## Caenorhabditis elegans Galectin (lec-5)

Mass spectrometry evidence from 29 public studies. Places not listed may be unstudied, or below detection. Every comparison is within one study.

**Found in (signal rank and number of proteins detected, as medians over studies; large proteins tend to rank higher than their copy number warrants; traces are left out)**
• young adult [rank 230 of 4900 (3 studies, 170 to 610)]
• dauer larva [rank 220 of 3100 (1 study)]
• whole animal [rank 310 of 4700 (4 studies, 260 to 750)]
• whole organism [rank 310 of 4100 (6 studies, 210 to 450)]
• whole body [rank 280 of 3000 (8 studies, middle half 270 to 360)]
• adult worm [rank 300 of 2100 (1 study)]
• whole worm [rank 260 of 1400 (1 study)]
• larva [rank 420 of 3300 (1 study)]
• whole body (Caenorhabditis elegans with Salmonella enterica) [rank 160 of 320 (1 study)]
• L4 larva [rank 360 of 1700 (1 study)]
• gonad [rank 500 of 2500 (1 study)]
• germline [rank 310 of 720 (1 study)]
• intestine [rank 600 of 2100 (1 study)]

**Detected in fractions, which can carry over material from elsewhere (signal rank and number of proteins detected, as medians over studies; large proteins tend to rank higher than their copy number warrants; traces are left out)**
• whole animal, polysomes [rank 250 of 2900 (1 study)]
• whole animal, insoluble fraction [rank 400 of 3900 (1 study)]
• whole-animal lysate, soluble fraction [rank 420 of 4000 (1 study)]
• whole-animal lysate, insoluble fraction [rank 480 of 2700 (1 study)]

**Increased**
• single whole adult Caenorhabditis elegans worms; adult day 10 vs adult day 1: 5x (n=10)
• single whole adult Caenorhabditis elegans worms; adult day 5 vs adult day 1: 3.1x (n=11)
• insoluble protein aggregates from Caenorhabditis elegans; day 6 vs day 0, wild type: 3.8x (n=3)
• whole adult C. elegans worms; day 15 vs day 1 of adulthood, wild type: 3.3x (n=4)
• whole adult Caenorhabditis elegans worms fed E. coli HT115; ncl-1 RNAi vs control RNAi at adult day 12: 1.7x (n=5)
• whole adult Caenorhabditis elegans worms fed E. coli HT115; adult day 12 vs adult day 2, both control RNAi: 1.9x (n=5)

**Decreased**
• single whole aged Caenorhabditis elegans worms; mobility class C vs mobility class A: 4x (n=10)
• single whole aged Caenorhabditis elegans worms; mobility class C vs mobility class B: 3.7x (n=10)
• whole daf-2(e1370) mutant Caenorhabditis elegans larvae; L3 larvae (exiting dauer) vs dauer larvae: 2.2x (n=3)

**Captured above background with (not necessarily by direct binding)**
• immunoprecipitates from wild-type Caenorhabditis elegans at day 5 of adulthood; anti-Lys48-linked polyubiquitin IP vs anti-FLAG control IP: 11x (n=3)